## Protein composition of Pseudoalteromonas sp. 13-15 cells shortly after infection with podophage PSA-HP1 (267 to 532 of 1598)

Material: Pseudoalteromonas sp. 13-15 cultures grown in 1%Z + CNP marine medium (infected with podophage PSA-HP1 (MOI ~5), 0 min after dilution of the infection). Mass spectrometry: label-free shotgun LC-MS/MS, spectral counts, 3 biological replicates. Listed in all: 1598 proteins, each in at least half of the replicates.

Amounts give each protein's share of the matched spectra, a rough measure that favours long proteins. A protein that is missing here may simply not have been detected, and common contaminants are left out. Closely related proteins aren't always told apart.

| Rank | Gene or accession | Protein | Share (ppm) | Seen in |
| --- | --- | --- | --- | --- |
| 267 | HP1_6frm_34482:35288_rev |  | 850 | 3/3 |
| 268 | ATS72_15585 | acyl-CoA dehydrogenase | 850 | 3/3 |
| 269 | ATS72_16210 | long-chain fatty acid--CoA ligase | 850 | 3/3 |
| 270 | ATS72_11190 | ligand-gated channel | 850 | 3/3 |
| 271 | ATS72_08195 | ATP-binding protein | 850 | 3/3 |
| 272 | ATS72_04670 | penicillin-binding protein activator LpoB | 850 | 3/3 |
| 273 | ATS72_00400 | chemotaxis protein CheA | 840 | 3/3 |
| 274 | ATS72_03300 | GlyGly-CTERM sorting domain-containing protein | 840 | 3/3 |
| 275 | ATS72_09545 | 2,3-bisphosphoglycerate-independent phosphoglycerate mutase | 840 | 3/3 |
| 276 | ATS72_03485 | ABC transporter | 830 | 3/3 |
| 277 | ATS72_06525 | protein-P-II uridylyltransferase | 830 | 3/3 |
| 278 | ATS72_15515 | phosphopyruvate hydratase | 820 | 3/3 |
| 279 | ATS72_00300 | flagellar M-ring protein FliF | 800 | 3/3 |
| 280 | ATS72_09230 |  | 800 | 3/3 |
| 281 | ATS72_06955 | peroxidase | 790 | 3/3 |
| 282 | ATS72_15140 | hypothetical protein | 790 | 3/3 |
| 283 | ATS72_11730 | class II fumarate hydratase | 790 | 3/3 |
| 284 | ATS72_15755 | hydrolase | 790 | 3/3 |
| 285 | ATS72_13845 | phosphatidylserine decarboxylase | 790 | 3/3 |
| 286 | ATS72_12640 | 30S ribosomal protein S11 | 790 | 3/3 |
| 287 | ATS72_03315 | lipid A export permease/ATP-binding protein MsbA | 780 | 3/3 |
| 288 | HP1_6frm_2377:4632_fwd |  | 780 | 3/3 |
| 289 | ATS72_15490 | two-component sensor histidine kinase BarA | 780 | 3/3 |
| 290 | ATS72_13475 | hypothetical protein | 770 | 3/3 |
| 291 | ATS72_12470 | hypothetical protein | 770 | 3/3 |
| 292 | ATS72_12710 | type II secretion system protein GspF | 770 | 3/3 |
| 293 | ATS72_03395 | succinate--CoA ligase subunit alpha | 770 | 3/3 |
| 294 | ATS72_05780 | phenylalanine--tRNA ligase subunit beta | 760 | 3/3 |
| 295 | ATS72_16040 | DNA-binding protein HU | 760 | 3/3 |
| 296 | ATS72_10610 | 50S ribosomal protein L16 | 760 | 3/3 |
| 297 | HP1_6frm_34070:34498_rev |  | 760 | 3/3 |
| 298 | ATS72_16830 | malate synthase G | 750 | 3/3 |
| 299 | ATS72_09980 | two-component system response regulator | 750 | 3/3 |
| 300 | ATS72_11605 | peptidoglycan-binding protein | 740 | 3/3 |
| 301 | ATS72_08170 | serine hydroxymethyltransferase | 740 | 3/3 |
| 302 | ATS72_14530 | hypothetical protein | 740 | 3/3 |
| 303 | ATS72_13145 | ATP-dependent protease ATP-binding subunit HslU | 730 | 3/3 |
| 304 | ATS72_02215 | biopolymer transporter ExbD | 730 | 3/3 |
| 305 | ATS72_15160 | hypothetical protein | 730 | 3/3 |
| 306 | ATS72_10635 | 50S ribosomal protein L23 | 720 | 3/3 |
| 307 | ATS72_14050 | serine endoprotease DegQ | 720 | 3/3 |
| 308 | ATS72_06620 | DNA-binding protein HU | 720 | 3/3 |
| 309 | ATS72_09755 | protein-export membrane protein SecF | 710 | 3/3 |
| 310 | ATS72_10605 | 50S ribosomal protein L29 | 710 | 3/3 |
| 311 | ATS72_05455 | cytochrome c oxidase, cbb3-type subunit II | 710 | 3/3 |
| 312 | ATS72_11910 | porphobilinogen synthase | 710 | 3/3 |
| 313 | ATS72_15870 | glucose-1-phosphate adenylyltransferase | 710 | 3/3 |
| 314 | HP1_6frm_41366:41938_rev |  | 710 | 3/3 |
| 315 | ATS72_14065 | 50S ribosomal protein L13 | 710 | 3/3 |
| 316 | ATS72_09975 | hybrid sensor histidine kinase/response regulator | 700 | 3/3 |
| 317 | ATS72_00115 | chemotaxis protein CheR | 700 | 3/3 |
| 318 | ATS72_00755 | protein BatD | 690 | 3/3 |
| 319 | ATS72_14785 | phosphate-binding protein | 690 | 3/3 |
| 320 | ATS72_08235 | peptidase M17 | 690 | 3/3 |
| 321 | ATS72_03355 | citrate (Si)-synthase | 690 | 3/3 |
| 322 | ATS72_10675 | potassium channel protein | 680 | 3/3 |
| 323 | ATS72_17235 | FAD-dependent oxidoreductase | 680 | 3/3 |
| 324 | ATS72_13285 | excinuclease ABC subunit A | 680 | 3/3 |
| 325 | ATS72_01230 | 50S ribosomal protein L25/general stress protein Ctc | 680 | 3/3 |
| 326 | ATS72_09025 | DNA topoisomerase IV subunit A | 670 | 3/3 |
| 327 | ATS72_08440 | leucyl aminopeptidase | 670 | 3/3 |
| 328 | ATS72_05215 |  | 670 | 3/3 |
| 329 | ATS72_04375 | beta-ketoacyl synthase | 660 | 3/3 |
| 330 | ATS72_02375 | glutamate synthase large subunit | 660 | 3/3 |
| 331 | ATS72_15075 | ribosome biogenesis GTPase Der | 660 | 3/3 |
| 332 | ATS72_09335 | 50S ribosomal protein L28 | 660 | 3/3 |
| 333 | ATS72_11995 | helix-turn-helix transcriptional regulator | 660 | 3/3 |
| 334 | ATS72_06365 | hybrid sensor histidine kinase/response regulator | 660 | 3/3 |
| 335 | ATS72_13640 | undecaprenyl-phosphate glucose phosphotransferase | 650 | 3/3 |
| 336 | ATS72_13195 | pilus assembly protein PilM | 650 | 3/3 |
| 337 | ATS72_15760 | GGDEF-domain containing protein | 650 | 3/3 |
| 338 | ATS72_03255 | outer membrane lipoprotein-sorting protein | 650 | 3/3 |
| 339 | ATS72_17905 | hypothetical protein | 640 | 3/3 |
| 340 | ATS72_10815 | hybrid sensor histidine kinase/response regulator | 640 | 3/3 |
| 341 | ATS72_04480 | transcriptional regulator | 640 | 3/3 |
| 342 | ATS72_06500 | ribosome-recycling factor | 640 | 3/3 |
| 343 | ATS72_03535 | asparagine--tRNA ligase | 640 | 3/3 |
| 344 | ATS72_05015 | branched-chain amino acid aminotransferase | 630 | 3/3 |
| 345 | ATS72_03930 | leucyl aminopeptidase | 630 | 3/3 |
| 346 | ATS72_10195 | sulfate adenylyltransferase | 630 | 3/3 |
| 347 | ATS72_04305 | threonine--tRNA ligase | 630 | 3/3 |
| 348 | ATS72_15460 | elongation factor 4 | 630 | 3/3 |
| 349 | ATS72_05285 | 3-oxoacyl-[acyl-carrier-protein] reductase | 630 | 3/3 |
| 350 | ATS72_00135 | flagellar hook protein FlgE | 630 | 3/3 |
| 351 | ATS72_13320 | rod shape-determining protein | 630 | 3/3 |
| 352 | ATS72_12870 | bifunctional GTP diphosphokinase/guanosine-3',5'-bis(diphosphate) 3'-diphosphatase | 620 | 3/3 |
| 353 | ATS72_08900 | peroxide stress protein YaaA | 620 | 3/3 |
| 354 | ATS72_11185 | Nikel transport family protein NikM | 620 | 3/3 |
| 355 | ATS72_16995 | hypothetical protein | 620 | 3/3 |
| 356 | ATS72_15465 | signal peptidase I | 620 | 3/3 |
| 357 | ATS72_11105 | hypothetical protein | 610 | 3/3 |
| 358 | ATS72_13700 | GGDEF domain-containing protein | 610 | 3/3 |
| 359 | ATS72_06740 | hypothetical protein | 610 | 3/3 |
| 360 | ATS72_05980 | aspartate--tRNA ligase | 610 | 3/3 |
| 361 | ATS72_15070 | IMP dehydrogenase | 610 | 3/3 |
| 362 | ATS72_15145 | D-3-phosphoglycerate dehydrogenase | 600 | 3/3 |
| 363 | ATS72_12555 | hypothetical protein | 600 | 3/3 |
| 364 | ATS72_17410 | outer membrane protein assembly factor BamB | 600 | 3/3 |
| 365 | ATS72_05765 | aldehyde dehydrogenase | 600 | 3/3 |
| 366 | ATS72_08995 | deacylase | 600 | 3/3 |
| 367 | ATS72_13630 | mannose-1-phosphate guanylyltransferase/mannose-6-phosphate isomerase | 600 | 3/3 |
| 368 | ATS72_00565 | outer membrane protein assembly factor BamD | 600 | 3/3 |
| 369 | ATS72_09590 | signal recognition particle-docking protein FtsY | 590 | 3/3 |
| 370 | HP1_6frm_20748:22550_fwd |  | 590 | 3/3 |
| 371 | ATS72_10880 | heme biosynthesis protein | 590 | 3/3 |
| 372 | ATS72_16485 | phosphoenolpyruvate synthase | 590 | 3/3 |
| 373 | ATS72_12590 | 30S ribosomal protein S14 | 590 | 3/3 |
| 374 | ATS72_16325 | hypothetical protein | 590 | 3/3 |
| 375 | ATS72_10115 | elongation factor G | 590 | 3/3 |
| 376 | ATS72_04465 | type I glyceraldehyde-3-phosphate dehydrogenase | 590 | 3/3 |
| 377 | ATS72_06730 | acetyl-CoA carboxylase subunit beta | 590 | 3/3 |
| 378 | ATS72_03145 | adenylosuccinate lyase | 580 | 3/3 |
| 379 | ATS72_06695 | diguanylate phosphodiesterase | 580 | 3/3 |
| 380 | ATS72_00615 | 30S ribosomal protein S16 | 580 | 3/3 |
| 381 | ATS72_05570 | hybrid sensor histidine kinase/response regulator | 580 | 3/3 |
| 382 | ATS72_17445 | nucleoside-diphosphate kinase | 570 | 3/3 |
| 383 | ATS72_04565 | protease SohB | 570 | 3/3 |
| 384 | ATS72_12625 | preprotein translocase subunit SecY | 570 | 3/3 |
| 385 | ATS72_12595 | 30S ribosomal protein S8 | 570 | 3/3 |
| 386 | ATS72_09440 | transcriptional regulator PdhR | 570 | 3/3 |
| 387 | ATS72_09540 | rhodanese-like domain-containing protein | 570 | 3/3 |
| 388 | ATS72_10160 | transcription termination/antitermination protein NusG | 570 | 3/3 |
| 389 | ATS72_10570 | sulfite reductase subunit beta | 560 | 3/3 |
| 390 | ATS72_00725 | beta-ketoacyl-[acyl-carrier-protein] synthase I | 560 | 3/3 |
| 391 | ATS72_18730 | mammalian cell entry protein | 560 | 3/3 |
| 392 | ATS72_07400 | hypothetical protein | 560 | 3/3 |
| 393 | ATS72_14780 | phosphate regulon sensor histidine kinase PhoR | 560 | 3/3 |
| 394 | ATS72_10625 | 30S ribosomal protein S19 | 560 | 3/3 |
| 395 | ATS72_12510 | multidrug ABC transporter ATP-binding protein | 560 | 3/3 |
| 396 | ATS72_11100 | efflux transporter periplasmic adaptor subunit | 550 | 3/3 |
| 397 | ATS72_11020 | DUF480 domain-containing protein | 550 | 3/3 |
| 398 | ATS72_07165 | fumarylacetoacetase | 550 | 3/3 |
| 399 | ATS72_13565 | nucleoside-diphosphate sugar epimerase | 550 | 3/3 |
| 400 | ATS72_10475 | DNA repair protein | 550 | 3/3 |
| 401 | ATS72_05955 | 2OG-Fe(II) oxygenase | 550 | 3/3 |
| 402 | ATS72_00600 | magnesium/cobalt efflux protein | 550 | 3/3 |
| 403 | ATS72_02450 | carbamoyl phosphate synthase small subunit | 550 | 3/3 |
| 404 | ATS72_09270 | peptidylprolyl isomerase SurA | 550 | 3/3 |
| 405 | ATS72_08145 | 6,7-dimethyl-8-ribityllumazine synthase | 550 | 3/3 |
| 406 | ATS72_08885 | ATP-dependent RNA helicase SrmB | 540 | 3/3 |
| 407 | ATS72_02105 | hypothetical protein | 540 | 3/3 |
| 408 | ATS72_05340 | sulfatase | 540 | 3/3 |
| 409 | ATS72_15200 | ATP-binding protein | 540 | 3/3 |
| 410 | ATS72_03460 | dihydrolipoamide acetyltransferase | 540 | 3/3 |
| 411 | ATS72_04170 | ribonucleoside-diphosphate reductase subunit alpha | 540 | 3/3 |
| 412 | ATS72_00110 | chemotaxis protein CheW | 540 | 3/3 |
| 413 | ATS72_16310 | biopolymer transporter ExbB | 530 | 3/3 |
| 414 | ATS72_12460 | TonB-dependent receptor | 530 | 3/3 |
| 415 | ATS72_07965 | glycine C-acetyltransferase | 530 | 3/3 |
| 416 | ATS72_00450 | GNAT family N-acetyltransferase | 530 | 3/3 |
| 417 | ATS72_18570 | phosphoenolpyruvate carboxylase | 530 | 3/3 |
| 418 | ATS72_04470 | keto-deoxy-phosphogluconate aldolase | 530 | 3/3 |
| 419 | ATS72_03275 | dihydroorotate dehydrogenase (quinone) | 520 | 3/3 |
| 420 | ATS72_09600 | 30S ribosomal protein S21 | 520 | 3/3 |
| 421 | ATS72_00915 | heat-shock protein | 520 | 3/3 |
| 422 | ATS72_17970 | pyridine nucleotide-disulfide oxidoreductase | 520 | 3/3 |
| 423 | ATS72_10600 | 30S ribosomal protein S17 | 520 | 3/3 |
| 424 | ATS72_11390 | F0F1 ATP synthase subunit epsilon | 520 | 3/3 |
| 425 | ATS72_12465 | pullulanase | 520 | 3/3 |
| 426 | ATS72_08185 | bifunctional aspartate kinase/homoserine dehydrogenase I | 520 | 3/3 |
| 427 | ATS72_15510 | CTP synthetase | 510 | 3/3 |
| 428 | ATS72_16060 | isocitrate dehydrogenase | 510 | 3/3 |
| 429 | ATS72_15170 | transketolase | 510 | 3/3 |
| 430 | ATS72_04130 | integration host factor subunit beta | 500 | 3/3 |
| 431 | ATS72_05220 | hypothetical protein | 500 | 3/3 |
| 432 | ATS72_02220 | energy transducer TonB | 500 | 3/3 |
| 433 | ATS72_13655 | UDP-glucose 6-dehydrogenase | 500 | 3/3 |
| 434 | ATS72_01085 | leucine--tRNA ligase | 500 | 3/3 |
| 435 | ATS72_01925 | outer membrane assembly protein BamC | 500 | 3/3 |
| 436 | ATS72_10080 | co-chaperone GroES | 500 | 3/3 |
| 437 | ATS72_03095 | multidrug ABC transporter ATP-binding protein | 490 | 3/3 |
| 438 | ATS72_05755 | sodium:alanine symporter | 490 | 3/3 |
| 439 | ATS72_15780 | choline dehydrogenase | 490 | 3/3 |
| 440 | HP1_6frm_10933:11463_fwd |  | 490 | 3/3 |
| 441 | ATS72_12740 | type II secretion system protein GspL | 480 | 3/3 |
| 442 | ATS72_09350 | nucleoid occlusion factor SlmA | 480 | 3/3 |
| 443 | ATS72_03365 | succinate dehydrogenase, hydrophobic membrane anchor protein | 480 | 3/3 |
| 444 | ATS72_14850 | hypothetical protein | 480 | 3/3 |
| 445 | ATS72_09170 | hypothetical protein | 480 | 3/3 |
| 446 | HP1_6frm_7143:8846_fwd |  | 470 | 3/3 |
| 447 | ATS72_16320 | protein TonB | 460 | 3/3 |
| 448 | ATS72_14540 | hypothetical protein | 460 | 3/3 |
| 449 | ATS72_05785 | phenylalanine--tRNA ligase subunit alpha | 460 | 3/3 |
| 450 | ATS72_02595 | Fe/S-dependent 2-methylisocitrate dehydratase AcnD | 460 | 3/3 |
| 451 | ATS72_14075 | ubiquinol-cytochrome c reductase iron-sulfur subunit | 460 | 3/3 |
| 452 | ATS72_10175 | hypothetical protein | 450 | 3/3 |
| 453 | HP1_6frm_405:2360_fwd |  | 450 | 3/3 |
| 454 | ATS72_02530 | GGDEF domain-containing protein | 450 | 3/3 |
| 455 | ATS72_12190 | peptidase | 450 | 3/3 |
| 456 | ATS72_10125 | 30S ribosomal protein S12 | 450 | 3/3 |
| 457 | ATS72_15000 | glutamate--tRNA ligase | 440 | 3/3 |
| 458 | ATS72_11385 | UDP-N-acetylglucosamine diphosphorylase/glucosamine-1-phosphate N-acetyltransferase | 440 | 3/3 |
| 459 | ATS72_08845 | lysine--tRNA ligase | 440 | 3/3 |
| 460 | ATS72_09740 | inositol monophosphatase | 440 | 3/3 |
| 461 | ATS72_15570 | multidrug efflux RND transporter permease subunit | 440 | 3/3 |
| 462 | ATS72_12695 | type II secretion system protein GspC | 440 | 3/3 |
| 463 | ATS72_09835 | exopolyphosphatase | 440 | 3/3 |
| 464 | ATS72_10805 | thiol reductase thioredoxin | 440 | 3/3 |
| 465 | ATS72_04665 | hypothetical protein | 440 | 3/3 |
| 466 | ATS72_11955 | bifunctional demethylmenaquinone methyltransferase/2-methoxy-6-polyprenyl-1,4-benzoquinol methylase | 440 | 3/3 |
| 467 | ATS72_14360 | ribonuclease R | 440 | 3/3 |
| 468 | ATS72_16085 | GGDEF domain-containing protein | 430 | 3/3 |
| 469 | ATS72_07580 | 23S rRNA (guanine(1835)-N(2))-methyltransferase | 430 | 3/3 |
| 470 | ATS72_16475 | FAD-binding oxidoreductase | 430 | 3/3 |
| 471 | ATS72_07640 | penicillin-binding protein 1B | 430 | 3/3 |
| 472 | ATS72_05675 | ABC transporter permease | 430 | 3/3 |
| 473 | ATS72_02970 | ATP-dependent Clp protease ATP-binding subunit ClpA | 430 | 3/3 |
| 474 | ATS72_08535 | 30S ribosomal protein S18 | 430 | 3/3 |
| 475 | ATS72_17710 | cyclic diguanylate phosphodiesterase | 430 | 3/3 |
| 476 | ATS72_04865 | DNA-binding response regulator | 430 | 3/3 |
| 477 | HP1_6frm_9274:9969_fwd |  | 430 | 2/3 |
| 478 | ATS72_00850 | chorismate synthase | 430 | 3/3 |
| 479 | ATS72_11725 | hypothetical protein | 430 | 3/3 |
| 480 | ATS72_00530 | pilus assembly protein PilW | 430 | 3/3 |
| 481 | ATS72_00330 | flagellar basal body-associated protein FliL | 420 | 3/3 |
| 482 | ATS72_00210 | hypothetical protein | 420 | 3/3 |
| 483 | ATS72_10825 | ATP-dependent RNA helicase | 420 | 3/3 |
| 484 | ATS72_07530 | FAD:protein FMN transferase ApbE | 420 | 3/3 |
| 485 | ATS72_07685 | magnesium transporter | 420 | 3/3 |
| 486 | ATS72_14765 | phosphoglycerate kinase | 420 | 3/3 |
| 487 | ATS72_14395 | glycine dehydrogenase (aminomethyl-transferring) | 410 | 3/3 |
| 488 | ATS72_00040 | hypothetical protein | 410 | 3/3 |
| 489 | ATS72_12705 | type II secretion system protein GspE | 410 | 3/3 |
| 490 | ATS72_16840 | peptidase S9 family protein | 410 | 3/3 |
| 491 | ATS72_02425 | peptidase | 410 | 3/3 |
| 492 | ATS72_16315 | biopolymer transporter ExbD | 410 | 3/3 |
| 493 | ATS72_04200 | ligand-gated channel protein | 410 | 3/3 |
| 494 | ATS72_03285 | 23S rRNA (guanine(2445)-N(2))/(guanine(2069)-N(7))- methyltransferase | 400 | 3/3 |
| 495 | ATS72_14180 | 16S rRNA (cytosine(1402)-N(4))-methyltransferase | 400 | 3/3 |
| 496 | ATS72_07660 | carboxypeptidase | 400 | 3/3 |
| 497 | ATS72_12715 | type II secretion system protein GspG | 400 | 3/3 |
| 498 | ATS72_07140 | endo-1,4-D-glucanase | 400 | 3/3 |
| 499 | ATS72_15265 | DNA mismatch repair protein MutS | 400 | 3/3 |
| 500 | ATS72_06635 | ATP-dependent Clp protease proteolytic subunit | 400 | 3/3 |
| 501 | ATS72_02005 | 6-phosphogluconolactonase | 400 | 3/3 |
| 502 | ATS72_13205 | pilus assembly protein PilP | 400 | 3/3 |
| 503 | ATS72_08905 | transaldolase | 400 | 3/3 |
| 504 | ATS72_00590 | glutamate--cysteine ligase | 400 | 3/3 |
| 505 | ATS72_05655 | Tol-Pal system subunit TolQ | 400 | 3/3 |
| 506 | ATS72_11755 | two-component system sensor histidine kinase/response regulator | 400 | 3/3 |
| 507 | ATS72_06630 | ATP-dependent Clp protease ATP-binding subunit ClpX | 390 | 3/3 |
| 508 | ATS72_04400 | carboxylate--amine ligase | 390 | 3/3 |
| 509 | ATS72_16515 | transcriptional regulator | 390 | 3/3 |
| 510 | ATS72_05740 | hypothetical protein | 390 | 3/3 |
| 511 | ATS72_10860 | 3-octaprenyl-4-hydroxybenzoate decarboxylase | 390 | 3/3 |
| 512 | ATS72_08705 | glutaconyl-CoA decarboxylase subunit beta | 390 | 3/3 |
| 513 | ATS72_13170 | malate dehydrogenase | 390 | 3/3 |
| 514 | ATS72_02585 | methylisocitrate lyase | 390 | 3/3 |
| 515 | ATS72_17405 | ribosome biogenesis GTPase Der | 390 | 3/3 |
| 516 | ATS72_05950 | ATP-dependent RNA helicase RhlE | 390 | 3/3 |
| 517 | ATS72_14385 | glycine cleavage system protein T | 390 | 3/3 |
| 518 | ATS72_11945 | ubiquinone biosynthesis regulatory protein kinase UbiB | 390 | 3/3 |
| 519 | ATS72_06375 | hypothetical protein | 380 | 3/3 |
| 520 | ATS72_13980 | LPS export ABC transporter ATP-binding protein | 380 | 3/3 |
| 521 | ATS72_13220 | shikimate kinase | 380 | 3/3 |
| 522 | ATS72_11015 | two-component system sensor histidine kinase/response regulator | 380 | 3/3 |
| 523 | ATS72_11450 | tRNA uridine-5-carboxymethylaminomethyl(34) synthesis enzyme MnmG | 380 | 3/3 |
| 524 | ATS72_04065 | asparagine synthase B | 380 | 3/3 |
| 525 | ATS72_14240 | cell division protein FtsA | 380 | 3/3 |
| 526 | ATS72_07600 | transcriptional regulator | 380 | 3/3 |
| 527 | ATS72_14120 | 16S rRNA (cytidine(1402)-2'-O)-methyltransferase | 380 | 3/3 |
| 528 | ATS72_04710 | methionine--tRNA ligase | 370 | 3/3 |
| 529 | ATS72_02210 | biopolymer transporter ExbB | 370 | 3/3 |
| 530 | ATS72_14520 | hypothetical protein | 370 | 3/3 |
| 531 | ATS72_17010 | ATP-binding protein | 370 | 3/3 |
| 532 | ATS72_08560 | monooxygenase | 370 | 3/3 |